VIT_07s0129g00090 – 60S ribosomal protein L26-1 in Vitis vinifera

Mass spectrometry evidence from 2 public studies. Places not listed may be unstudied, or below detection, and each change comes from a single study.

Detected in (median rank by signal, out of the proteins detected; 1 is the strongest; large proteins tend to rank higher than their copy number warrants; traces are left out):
  leaf petiole (Vitis vinifera with Grapevine red blotch virus) — no. 1200 of 4000 (1 study)
  leaf petiole — no. 1200 of 3900 (1 study)
  berry skin — no. 630 of 940 (1 study)